# TEA domain transcription factor 1 (TEAD1), Sus scrofa

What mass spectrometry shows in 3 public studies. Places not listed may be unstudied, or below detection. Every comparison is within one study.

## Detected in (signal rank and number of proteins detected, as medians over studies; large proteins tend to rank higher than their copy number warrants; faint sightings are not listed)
anterior pituitary cells  no. 3100 of 6400 (1 study)
pancreatic ductal organoids  no. 3900 of 8300 (1 study)
endometrium  no. 3200 of 5100 (1 study)